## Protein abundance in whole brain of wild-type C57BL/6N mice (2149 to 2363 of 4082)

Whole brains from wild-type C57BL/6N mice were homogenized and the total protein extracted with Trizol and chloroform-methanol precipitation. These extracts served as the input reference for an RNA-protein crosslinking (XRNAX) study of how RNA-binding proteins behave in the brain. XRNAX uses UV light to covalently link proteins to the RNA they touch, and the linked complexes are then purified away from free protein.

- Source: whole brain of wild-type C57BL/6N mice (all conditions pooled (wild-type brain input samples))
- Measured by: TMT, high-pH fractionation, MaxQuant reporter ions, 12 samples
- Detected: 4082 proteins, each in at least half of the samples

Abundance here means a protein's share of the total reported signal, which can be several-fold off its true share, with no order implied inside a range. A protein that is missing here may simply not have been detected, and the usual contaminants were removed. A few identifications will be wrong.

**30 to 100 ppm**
Gene	Protein name
Aamp	Angio-associated migratory cell protein
Abcf3	ATP-binding cassette sub-family F member 3
Abhd10	Palmitoyl-protein thioesterase ABHD10, mitochondrial
Acad8	Isobutyryl-CoA dehydrogenase, mitochondrial
Acbd3	Golgi resident protein GCP60
Acsl1	Long-chain-fatty-acid--CoA ligase 1
Actr1b	Beta-centractin
Acyp2	Acylphosphatase-2
Adi1	Acireductone dioxygenase
Afg1l	AFG1-like ATPase
Agfg1	Arf-GAP domain and FG repeat-containing protein 1
Ahnak2	AHNAK nucleoprotein 2
Akap8	A-kinase anchor protein 8
Ank1	Ankyrin-1
Ap3s1	AP-3 complex subunit sigma-1
Armc10	Armadillo repeat-containing protein 10
Asns	Asparagine synthetase [glutamine-hydrolyzing]
Atp13a1	Endoplasmic reticulum transmembrane helix translocase
Atp6v1g1	V-type proton ATPase subunit G 1
Bag1	BAG family molecular chaperone regulator 1
Bola2	BolA-like protein 2
Bst2	Bone marrow stromal antigen 2
Ca1	Carbonic anhydrase 1
Cad	Multifunctional protein CAD
Calcoco1	Calcium-binding and coiled-coil domain-containing protein 1
Capg	Macrophage-capping protein
Carmil1	F-actin-uncapping protein LRRC16A
Ccdc136	Coiled-coil domain-containing protein 136
Ccdc177	Coiled-coil domain-containing protein 177
Ccdc22	Coiled-coil domain-containing protein 22
Cdc16	Cell division cycle protein 16 homolog
Cdc42bpa	Serine/threonine-protein kinase MRCK alpha
Cdh11	Cadherin-11
Cdk5	Cyclin-dependent kinase 5
Celf4/Celf6	CUGBP Elav-like family member 4
Chchd1	Small ribosomal subunit protein mS37
Chid1	Chitinase domain-containing protein 1
Cisd2	CDGSH iron-sulfur domain-containing protein 2
Cpq	Carboxypeptidase Q
Cr1l	Complement component receptor 1-like protein
Crabp1	Cellular retinoic acid-binding protein 1
Cttnbp2nl	CTTNBP2 N-terminal-like protein
Dcps	m7GpppX diphosphatase
Dglucy	D-glutamate cyclase, mitochondrial
Dguok	Deoxyguanosine kinase, mitochondrial
Dhx36	ATP-dependent DNA/RNA helicase DHX36
Dlg2	Discs large MAGUK scaffold protein 2
Dlgap3	Disks large-associated protein 3
Dnah10	Dynein, axonemal, heavy chain 10
Dnajb6/Dnajb7	DnaJ homolog subfamily B member 6
Dynll1	Dynein light chain 1, cytoplasmic
Echdc1	Ethylmalonyl-CoA decarboxylase
Elfn2	Protein phosphatase 1 regulatory subunit 29
Emc3	ER membrane protein complex subunit 3
Epm2aip1	EPM2A-interacting protein 1
Erh	Enhancer of rudimentary homolog
Ewsr1	RNA-binding protein EWS
Exoc1	Exocyst complex component 1
Fmnl2/Fmnl3	Formin-like protein 2
Fnta	Protein farnesyltransferase/geranylgeranyltransferase type-1 subunit alpha
Fubp3	Far upstream element (FUSE) binding protein 3
Gab1	GRB2-associated-binding protein 1
Galk1	Galactokinase
Galm	Galactose mutarotase
Gar1	H/ACA ribonucleoprotein complex subunit 1
Gart	Trifunctional purine biosynthetic protein adenosine-3
Glipr2	Golgi-associated plant pathogenesis-related protein 1
Gnai1	Guanine nucleotide-binding protein G(i) subunit alpha-1
Golm2	Protein GOLM2
Gpc1	Glypican-1
Gsk3a	Glycogen synthase kinase-3 alpha
Gstt3	Glutathione S-transferase theta-3
Hacl1	2-hydroxyacyl-CoA lyase 1
Hdac1	Histone deacetylase 1
Hmox1	Heme oxygenase 1
Hs1bp3	HCLS1-binding protein 3
Ipo4	Importin-4
Irgq	Immunity-related GTPase family Q protein
Iscu	Iron-sulfur cluster assembly enzyme ISCU
Itih3	Inter-alpha-trypsin inhibitor heavy chain H3
Itsn2	Intersectin-2
Jpt2	Jupiter microtubule associated homolog 2
Katnal1	Katanin p60 ATPase-containing subunit A-like 1
Lars1	Leucine--tRNA ligase, cytoplasmic
Limch1	LIM and calponin homology domains-containing protein 1
Lmnb2	Lamin-B2
Lmod1	Leiomodin-1
Lrsam1	E3 ubiquitin-protein ligase LRSAM1
Lyrm7	Complex III assembly factor LYRM7
Madd	MAP kinase-activating death domain protein
Magohb/Magoh	Protein mago nashi homolog 2
Man2b1	Lysosomal alpha-mannosidase
Map1s	Microtubule-associated protein 1S
Mbd3	Methyl-CpG-binding domain protein 3
Mfn1	Mitofusin-1
Mmab	Corrinoid adenosyltransferase MMAB
Mob4	MOB-like protein phocein
Mrpl19	Large ribosomal subunit protein bL19m
Mtch1	Mitochondrial carrier homolog 1
Mthfd1l	Monofunctional C1-tetrahydrofolate synthase, mitochondrial
Nans	N-acetylneuraminate-9-phosphate synthase
Ncstn	Nicastrin
Ndufs8	NADH dehydrogenase [ubiquinone] iron-sulfur protein 8, mitochondrial
Nfs1	Cysteine desulfurase
Nherf2	Na(+)/H(+) exchange regulatory cofactor NHE-RF2
Nif3l1	NIF3-like protein 1
Npepl1	Probable aminopeptidase NPEPL1
Nptxr	Neuronal pentraxin receptor
Nqo1	NAD(P)H dehydrogenase [quinone] 1
Nsdhl	Sterol-4-alpha-carboxylate 3-dehydrogenase, decarboxylating
Nt5dc3	5'-nucleotidase domain-containing protein 3
Nup54	Nuclear pore complex protein Nup54
Nup62	Nuclear pore glycoprotein p62
Otud6b	Deubiquitinase OTUD6B
Oxsr1	Serine/threonine-protein kinase OSR1
P33monox	Putative monooxygenase p33MONOX
Pakap	PALM2-AKAP2 fusion protein
Pbdc1	Protein PBDC1
Pex5	Peroxisomal targeting signal 1 receptor
Phactr1	Phosphatase and actin regulator 1
Phaf1	Phagosome assembly factor 1
Phlda3	Pleckstrin homology-like domain family A member 3
Pin4	Peptidyl-prolyl cis-trans isomerase NIMA-interacting 4
Pithd1	PITH domain-containing protein 1
Pitrm1	Presequence protease, mitochondrial
Pld3	5'-3' exonuclease PLD3
Plod2	Procollagen-lysine,2-oxoglutarate 5-dioxygenase 2
Pmm2	Phosphomannomutase 2
Pmpca	Mitochondrial-processing peptidase subunit alpha
Pnma8b	PNMA family member 8B
Ppfia1	Ppfia1 protein
Ppme1	Protein phosphatase methylesterase 1
Ppp2r5a	Serine/threonine-protein phosphatase 2A 56 kDa regulatory subunit alpha isoform
Ppp3cb	Serine/threonine-protein phosphatase 2B catalytic subunit beta isoform
Preb	Guanine nucleotide-exchange factor SEC12
Prps2	Ribose-phosphate pyrophosphokinase 2
Prrc2a	Protein PRRC2A
Prrt2	Proline-rich transmembrane protein 2
Prune2	Protein prune homolog 2
Psmb5	Proteasome subunit beta type-5
Pter	N-acetyltaurine hydrolase
Ptges2	Prostaglandin E synthase 2
Ptk7	Inactive tyrosine-protein kinase 7
Ptpn13	Tyrosine-protein phosphatase non-receptor type 13
Pym1	Partner of Y14 and mago
Rab1b	Ras-related protein Rab-1B
Rab27b/Rab27a	Ras-related protein Rab-27B
Ralbp1	RalA-binding protein 1
Ranbp2	E3 SUMO-protein ligase RanBP2
Rangap1	Ran GTPase-activating protein 1
Rap1gap2	Rap1 GTPase-activating protein 2
Rasal1	RasGAP-activating-like protein 1
Rbm26	RNA-binding protein 26
Reep2	Receptor expression-enhancing protein 2
RO60	RNA-binding protein Ro60
Rpa1	Replication protein A 70 kDa DNA-binding subunit
Rpl37a	Large ribosomal subunit protein eL43
Rprd1a	Regulation of nuclear pre-mRNA domain-containing protein 1A
Rprd1b	Regulation of nuclear pre-mRNA domain-containing protein 1B
Rps14	Small ribosomal subunit protein uS11
Rps6ka3	Ribosomal protein S6 kinase alpha-3
Sdf4	45 kDa calcium-binding protein
Sdr39u1	Epimerase family protein SDR39U1
Serpinb1a	Leukocyte elastase inhibitor A
Sf3a1	Splicing factor 3A subunit 1
Sh3kbp1	SH3 domain-containing kinase-binding protein 1
Sh3pxd2b	SH3 and PX domain-containing protein 2B
Shank3	SH3 and multiple ankyrin repeat domains protein 3
Sipa1l1	Signal-induced proliferation-associated 1-like protein 1
Slc25a1	Tricarboxylate transport protein, mitochondrial
Slc30a1	Proton-coupled zinc antiporter SLC30A1
Slc38a3	Sodium-coupled neutral amino acid transporter 3
Slc44a1	Choline transporter-like protein 1
Slc44a2	Choline transporter-like protein 2
Slc8a2	Sodium/calcium exchanger 2
Slco1a5/Slco1a1	Solute carrier organic anion transporter family member 1A5
Smarca5	SWI/SNF-related matrix-associated actin-dependent regulator of chromatin subfamily A member 5
Son	Protein SON
Sort1	Sortilin
Srp72	Signal recognition particle subunit SRP72
Stat5b/Stat5a	Signal transducer and activator of transcription 5B
Stmn2	Stathmin-2
Suox	Sulfite oxidase, mitochondrial
Sv2b	Synaptic vesicle glycoprotein 2B
Tbca	Tubulin-specific chaperone A
Tbcd	Tubulin-specific chaperone D
Tbcel	Tubulin-specific chaperone cofactor E-like protein
Thumpd3	tRNA (guanine(6)-N(2))-methyltransferase THUMP3
Tm9sf2	Transmembrane 9 superfamily member 2
Tomm22	Mitochondrial import receptor subunit TOM22 homolog
Tpd52l1	Tumor protein D53
Triobp	TRIO and F-actin-binding protein
Tubg1/Tubg2	Tubulin gamma-1 chain
Txnl1	Thioredoxin-like protein 1
Uba3	NEDD8-activating enzyme E1 catalytic subunit
Ube2j1	Ubiquitin-conjugating enzyme E2 J1
Ube2o	(E3-independent) E2 ubiquitin-conjugating enzyme UBE2O
Ube2q1	Ubiquitin-conjugating enzyme E2 Q1
Ube2v1	Ubiquitin-conjugating enzyme E2 variant 1
Ube3a	Ubiquitin-protein ligase E3A
Ubxn6	UBX domain-containing protein 6
Uck1	Uridine-cytidine kinase 1
Usp4	Ubiquitin carboxyl-terminal hydrolase 4
Vcpip1	Deubiquitinating protein VCPIP1
Vps26b	Vacuolar protein sorting-associated protein 26B
Vps33b	Vacuolar protein sorting-associated protein 33B
Vps51	Vacuolar protein sorting-associated protein 51 homolog
Wdr13	WD repeat-containing protein 13
Wdr26	WD repeat-containing protein 26
Wdr44	WD repeat-containing protein 44
Xpo7	Exportin-7
Yes1/Src	Tyrosine-protein kinase Yes
Ylpm1	YLP motif-containing protein 1
Ythdc1	YTH domain-containing protein 1
Znf22	Zinc finger protein 22